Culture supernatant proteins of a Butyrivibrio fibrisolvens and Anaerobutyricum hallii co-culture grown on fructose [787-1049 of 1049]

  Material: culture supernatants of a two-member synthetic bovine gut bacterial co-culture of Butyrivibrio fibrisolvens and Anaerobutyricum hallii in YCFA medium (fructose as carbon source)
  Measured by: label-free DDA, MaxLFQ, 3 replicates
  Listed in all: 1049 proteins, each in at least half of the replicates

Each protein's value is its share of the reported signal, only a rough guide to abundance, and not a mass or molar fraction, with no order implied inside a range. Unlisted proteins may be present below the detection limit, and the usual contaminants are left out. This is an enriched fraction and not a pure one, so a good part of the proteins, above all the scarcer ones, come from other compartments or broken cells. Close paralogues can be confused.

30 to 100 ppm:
AVO73494.1 (50S ribosomal protein L21) from Megasphaera elsdenii; AVO74674.1 (16S rRNA processing protein RimM) from Megasphaera elsdenii; AVO74761.1 (hypothetical protein C6362_07375) from Megasphaera elsdenii; AVO74910.1 (ribose 5-phosphate isomerase B) from Megasphaera elsdenii; CS4B02G328000.1.cds1; CS5B02G162800.1; CS5B02G496000.1; CS7D02G032100.1.cds1; SHH01852.1 (thioredoxin); SHH02117.1 (hypothetical protein SAMN02745229_00015); SHH02283.1 (argininosuccinate lyase); SHH03867.1 (glutamate 5-kinase).
SHH04060.1 (Uncharacterized protein, UPF0160 family); SHH10662.1 (hypothetical protein SAMN02745229_00239); SHH12726.1 (oligopeptide transport system ATP-binding protein); SHH13067.1 (conserved hypothetical protein, ribA/ribD-fused); SHH14251.1 (hypothetical protein SAMN02745229_00341); SHH14493.1 (hypothetical protein SAMN02745229_00347); SHH42638.1 (DNA polymerase I); SHH43112.1 (FRG domain-containing protein); SHH45879.1 (simple sugar transport system ATP-binding protein); SHH46020.1 (homocysteine S-methyltransferase); SHH46703.1 (Flavorubredoxin); SHH47725.1 (condensin subunit Smc).
SHH48055.1 (small subunit ribosomal protein S16); SHH48091.1 (hypothetical protein SAMN02745229_00543); SHH48159.1 (16S rRNA processing protein RimM); SHH52618.1 (transcriptional regulator, DeoR family); SHH53993.1 (transcriptional repressor NrdR); SHH56011.1 (trk system potassium uptake protein TrkA); SHH66607.1 (Sugar phosphate isomerase/epimerase); SHH66640.1 (Polygalacturonase); SHH66976.1 (phosphinothricin acetyltransferase); SHH67478.1 (NAD+ synthase (glutamine-hydrolysing)); SHH67903.1 (23S rRNA (uracil1939-C5)-methyltransferase); SHH68707.1 (exonuclease, DNA polymerase III, epsilon subunit family).
SHH69917.1 (N-glycosylase/DNA lyase); SHH70028.1 (RNA polymerase sigma-70 factor, ECF subfamily); SHH83542.1 (chorismate mutase); SHH83816.1 (hypothetical protein SAMN02745229_00950); SHH85093.1 (putative aldouronate transport system permease protein); SHH85849.1 (Endo-1,4-beta-xylanase, GH35 family); SHH88580.1 (glycogen operon protein); SHH88659.1 (tRNA-2-methylthio-N6-dimethylallyladenosine synthase); SHH90745.1 (Methyltransferase domain-containing protein); SHH92808.1 (Putative inner membrane protein); SHH93109.1 (hypothetical protein SAMN02745229_01207); SHH94308.1 (RNA polymerase Rpb6).
SHH94402.1 (carbamoyl-phosphate synthase large subunit); SHI11147.1 (hypothetical protein SAMN02745229_01469); SHI11878.1 (tRNA (adenine22-N1)-methyltransferase); SHI11967.1 (protein of unknown function); SHI13019.1 (capsular exopolysaccharide family); SHI13843.1 (hypothetical protein SAMN02745229_01651); SHI15130.1 (hypothetical protein SAMN02745229_01676); SHI15188.1 (DNA-binding transcriptional regulator, MarR family); SHI15347.1 (purine-binding chemotaxis protein CheW); SHI15464.1 (two-component system, chemotaxis family, response regulator CheY); SHI15569.1 (hypothetical protein SAMN02745229_01718); SHI15774.1 (mannonate dehydratase).
SHI15845.1 (transcriptional regulator, TetR family); SHI15886.1 (basic membrane protein A); SHI16050.1 (Putative transposase, YhgA-like); SHI17832.1 (UDP-N-acetylglucosamine 1-carboxyvinyltransferase); SHI18440.1 (Enterochelin esterase); SHI18622.1 (dihydropteroate synthase); SHI20015.1 (Cytidylate kinase); SHI20021.1 (branched-chain amino acid transport system ATP-binding protein); SHI20048.1 (branched-chain amino acid transport system substrate-binding protein); SHI20397.1 (phosphocarrier protein); SHI20589.1 (putative protease); SHI20685.1 (PTS HPr component phosphorylation site).
SHI21747.1 (2-enoate reductase); SHI21763.1 (enolase); SHI22195.1 (L-ascorbate metabolism protein UlaG, beta-lactamase superfamily); SHI23010.1 (cell division protein ZapA); SHI23085.1 (Uncharacterized conserved protein YloU, alkaline shock protein (Asp23) family); SHI23138.1 (DNA gyrase subunit A); SHI23166.1 (N-acetylmuramoyl-L-alanine amidase); SHI23338.1 (RNA-binding protein); SHI23363.1 (ribosome-associated protein); SHI24000.1 (DNA-binding response regulator, OmpR family, contains REC and winged-helix (wHTH) domain); SHI24149.1 (hypothetical protein SAMN02745229_02313); SHI24240.1 (ATP-binding cassette, subfamily F, member 3).
SHI25259.1 (hypothetical protein SAMN02745229_02422); SHI25352.1 (ribonuclease-3 family protein); SHI25466.1 (acetylornithine/N-succinyldiaminopimelate aminotransferase); SHI25852.1 (fumarate hydratase subunit beta); SHI25986.1 (nitrogen fixation protein NifU); SHI26106.1 (hypothetical protein SAMN02745229_02526); SHI26160.1 (beta-galactosidase); SHI26166.1 (hypothetical protein SAMN02745229_02534); SHI26989.1 (23S rRNA (cytosine1962-C5)-methyltransferase); SHI27317.1 (hypothetical protein SAMN02745229_02634); SHI27323.1 (protein of unknown function); SHI27727.1 (diguanylate cyclase (GGDEF) domain-containing protein).
SHI27734.1 (PH domain-containing protein); SHI28051.1 (peptide deformylase); SHI28302.1 (Glycosyltransferase, GT2 family); SHI28308.1 (Glycosyltransferase, GT2 family); SHI28415.1 (acetolactate synthase-1/2/3 large subunit); SHI28422.1 (hypothetical protein SAMN02745229_02757); SHI28500.1 (flagellar assembly factor FliW); SHI29888.1 (hypothetical protein SAMN02745229_02857); SHI31614.1 (mannose-1-phosphate guanylyltransferase); SHI35566.1 (hypothetical protein SAMN02745229_02957); SHI38486.1 (alpha-galactosidase); SHI38796.1 (dihydrofolate reductase).
SHI46494.1 (5-(carboxyamino)imidazole ribonucleotide mutase); SHI46748.1 (ATP-dependent Clp protease ATP-binding subunit ClpC); SHI49161.1 (DNA-binding transcriptional regulator, MarR family); SHI53562.1 (F-type H+-transporting ATPase subunit gamma); SHI55471.1 (beta-galactosidase); SHI55519.1 (Ig-like domain (group 3)); SHI56425.1 (YidC/Oxa1 family membrane protein insertase); SHI56557.1 (tRNA uridine 5-carboxymethylaminomethyl modification enzyme); SHI59465.1 (Uncharacterized conserved protein YloU, alkaline shock protein (Asp23) family); SHI59779.1 (23S rRNA (cytidine1920-2'-O)/16S rRNA (cytidine1409-2'-O)-methyltransferase); SHI60124.1 (23S rRNA (uracil-5-)-methyltransferase RumA); SHI69501.1 (SCP-2 sterol transfer family protein).
SHI72038.1 (Cys-tRNA(Pro)/Cys-tRNA(Cys) deacylase); SHI72552.1 (Cell wall-associated hydrolase, NlpC family); SHI72841.1 (serine O-acetyltransferase); SHI73007.1 (Nucleoside-diphosphate-sugar epimerase); SHI73211.1 (2-C-methyl-D-erythritol 4-phosphate cytidylyltransferase); SHI76470.1 (Predicted oxidoreductase of the aldo/keto reductase family); SHI77737.1 (acetolactate synthase, small subunit); SHI77776.1 (acetolactate synthase, large subunit); SHI77806.1 (5-methyltetrahydrofolate--homocysteine methyltransferase); SHI77997.1 (F-type H+-transporting ATPase subunit b); SHI80781.1 (MoxR-like ATPase); SHI82102.1 (ribose transport system ATP-binding protein).
SHI82930.1 (Glycosyl hydrolases family 43); SHI84278.1 (shikimate kinase); SHI84974.1 (electron transport complex, RnfABCDGE type, B subunit); SHI85472.1 (hypothetical protein SAMN02745229_03740); SHI89980.1 (SecD/SecF fusion protein); SHI90537.1 (hypothetical protein SAMN02745229_03817); SHI92452.1 (hypothetical protein SAMN02745229_03847); SHI92549.1 (hypothetical protein SAMN02745229_03849); SHI92596.1 (hypothetical protein SAMN02745229_03850); SHI92655.1 (transcriptional regulator, TetR family); SHI93411.1 (Glycosyl hydrolase family 67 N-terminus); SHI93694.1 (hypothetical protein SAMN02745229_03863).
SHI94580.1 (diaminopimelate decarboxylase); SHI95455.1 (6-phosphofructokinase 1); SHI95531.1 (Ca-activated chloride channel family protein); SHI95698.1 (glutamate synthase (NADPH/NADH) small chain); SHI96615.1 (N-6 DNA Methylase); SHJ01198.1 (DNA-binding transcriptional regulator, LysR family); SHJ03122.1 (purine-nucleoside phosphorylase); SHJ04655.1 (Transglutaminase-like superfamily protein); SHJ06721.1 (hypothetical protein SAMN02745229_04050); SHJ06878.1 (Acetyltransferase (GNAT) family protein); SHJ07178.1 (Nitroreductase); WP_005344403.1 (propanediol utilization microcompartment protein PduA).
WP_005344625.1 (30S ribosomal protein S4); WP_005344640.1 (30S ribosomal protein S9) from Anaerobutyricum hallii; WP_005346363.1 (ACT domain-containing protein); WP_005347230.1 (choloylglycine hydrolase family protein); WP_005347555.1 (50S ribosomal protein L15); WP_005347562.1 (DUF1667 domain-containing protein); WP_005348434.1 (HU family DNA-binding protein); WP_013065068.1 (RagB/SusD family nutrient uptake outer membrane protein) from Prevotella ruminicola; WP_014016919.1 (DUF4127 family protein) from Megasphaera elsdenii; WP_021906324.1 (aminotransferase class I/II-fold pyridoxal phosphate-dependent enzyme) from Anaerobutyricum hallii; WP_021906592.1 (S1 RNA-binding domain-containing protein); WP_021906758.1 (NADH peroxidase).
WP_021906781.1 (AbrB/MazE/SpoVT family DNA-binding domain-containing protein); WP_021906964.1 (ribose 5-phosphate isomerase B); WP_021906984.1 (5'-methylthioadenosine/adenosylhomocysteine nucleosidase); WP_021907023.1 (fructose-6-phosphate aldolase); WP_021907062.1 (iron-containing alcohol dehydrogenase); WP_021907271.1 (basic amino acid ABC transporter substrate-binding protein) from Anaerobutyricum hallii; WP_021907287.1 (DUF4866 domain-containing protein); WP_021907702.1 (Fe-S cluster assembly scaffold protein NifU); WP_021907832.1 (50S ribosomal protein L16); WP_021907898.1 (acetolactate synthase small subunit); WP_021908005.1 (redox-regulated ATPase YchF); WP_021908014.1 (peptide deformylase) from Anaerobutyricum hallii.
WP_021908065.1 (30S ribosomal protein S13); WP_021908301.1 (glucose-1-phosphate thymidylyltransferase RfbA) from Anaerobutyricum hallii; WP_096238928.1 (sugar kinase); WP_096238976.1 (glutamate-1-semialdehyde 2,1-aminomutase); WP_096239005.1 (Asp-tRNA(Asn)/Glu-tRNA(Gln) amidotransferase subunit GatA) from Anaerobutyricum hallii; WP_096239202.1 (GTP-binding protein); WP_096239265.1 (cytidylate kinase-like family protein) from Anaerobutyricum hallii; WP_096239391.1 (LL-diaminopimelate aminotransferase) from Anaerobutyricum hallii; WP_096239446.1 (3-oxoacyl-[acyl-carrier-protein] reductase); WP_096239485.1 (BMP family ABC transporter substrate-binding protein) from Anaerobutyricum hallii; WP_096239515.1 (1,4-alpha-glucan branching protein GlgB) from Anaerobutyricum hallii; WP_096239551.1 (peptide-binding protein).
WP_096239592.1 (ATP phosphoribosyltransferase regulatory subunit) from Anaerobutyricum hallii; WP_096239737.1 (DAK2 domain-containing protein) from Anaerobutyricum hallii; WP_096239863.1 (bifunctional homocysteine S-methyltransferase/methylenetetrahydrofolate reductase); WP_096240334.1 (ATP-dependent chaperone ClpB); WP_096240404.1 (50S ribosomal protein L11 methyltransferase) from Anaerobutyricum hallii; WP_096240523.1 (23S rRNA (guanosine(2251)-2'-O)-methyltransferase RlmB) from Anaerobutyricum hallii; WP_096240715.1 (oxaloacetate decarboxylase subunit alpha) from Anaerobutyricum hallii; WP_096240745.1 (YggS family pyridoxal phosphate-dependent enzyme); WP_096240837.1 (aspartate--tRNA ligase); WP_096240841.1 (NADP-dependent isocitrate dehydrogenase) from Anaerobutyricum hallii; WP_096241018.1 (molecular chaperone HtpG) from Anaerobutyricum hallii; WP_096241091.1 (PDZ domain-containing protein) from Anaerobutyricum hallii.
WP_096241107.1 (dUTP diphosphatase) from Anaerobutyricum hallii; WP_096241125.1 (50S ribosomal protein L6) from Anaerobutyricum hallii; WP_096241182.1 (threonine--tRNA ligase); WP_096241342.1 (hypothetical protein) from Anaerobutyricum hallii; WP_096241451.1 (oligoendopeptidase F) from Anaerobutyricum hallii.

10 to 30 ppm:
AVO74604.1 (amino acid-binding protein) from Megasphaera elsdenii; CS4D02G325000.1.cds1; SHH03549.1 (23S rRNA (pseudouridine1915-N3)-methyltransferase); SHH04023.1 (hypothetical protein SAMN02745229_00064); SHH06230.1 (peroxiredoxin Q/BCP); SHH09598.1 (hypothetical protein SAMN02745229_00211); SHH11075.1 (endo-1,4-beta-xylanase); SHH12516.1 (ribonuclease R); SHH13385.1 (ADP-ribose pyrophosphatase); SHH41431.1 (hypothetical protein SAMN02745229_00382); SHH46227.1 (G/U mismatch-specific uracil-DNA glycosylase); SHH69474.1 (Pyridoxamine 5'-phosphate oxidase); SHH92960.1 (TIGR02687 family protein); SHI04307.1 (stage V sporulation protein G); SHI04826.1 (hypothetical protein SAMN02745229_01406); SHI10633.1 (putative membrane protein); SHI11162.1 (protein-tyrosine phosphatase); SHI18329.1 (protein of unknown function); SHI19981.1 (pectinesterase).
SHI20330.1 (hypothetical protein SAMN02745229_02035); SHI20431.1 (flagellar operon protein TIGR03826); SHI22526.1 (uncharacterized protein SAMN02745229_02197); SHI24487.1 (Uncharacterized conserved protein, contains tandem ACT domains); SHI25052.1 (Acetyltransferase (GNAT) domain-containing protein); SHI25093.1 (Acetyltransferase (GNAT) family protein); SHI26302.1 (hypothetical protein SAMN02745229_02553); SHI26310.1 (hypothetical protein SAMN02745229_02554); SHI36478.1 (SH3 domain-containing protein); SHI36521.1 (Membrane protein implicated in regulation of membrane protease activity); SHI46784.1 (hypothetical protein SAMN02745229_03136); SHI52995.1 (RNA polymerase sigma-70 factor, ECF subfamily); SHI58950.1 (Ribosomal protein L7Ae); SHI59895.1 (transcriptional regulator, ArgR family); SHI62044.1 (Protein N-acetyltransferase, RimJ/RimL family); SHI78906.1 (Acetyltransferase (GNAT) family protein); SHJ04542.1 (Uncharacterized protein YPO0396); SHJ06799.1 (hypothetical protein SAMN02745229_04052); WP_005347537.1 (50S ribosomal protein L14).
WP_005350505.1 (BMC domain-containing protein); WP_021906320.1 (lactoylglutathione lyase); WP_021906548.1 (transcription termination/antitermination factor NusG); WP_021907075.1 (hypothetical protein); WP_021908291.1 (50S ribosomal protein L19); WP_044922584.1 (50S ribosomal protein L24); WP_096239409.1 (radical SAM protein); WP_096239745.1 (pantetheine-phosphate adenylyltransferase) from Anaerobutyricum hallii; WP_096240430.1 (bifunctional ornithine acetyltransferase/N-acetylglutamate synthase); WP_096241127.1 (50S ribosomal protein L23); WP_096241374.1 (CBS domain-containing protein).

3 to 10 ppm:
CS2D02G291600.1; SHI35517.1 (Glycosyltransferase family 36) from Butyrivibrio fibrisolvens; SHI47527.1 (Heavy-metal-associated domain-containing protein) from Butyrivibrio fibrisolvens; WP_013063782.1 (TonB-dependent receptor) from Prevotella ruminicola; WP_021907531.1 (S-ribosylhomocysteine lyase) from Anaerobutyricum hallii.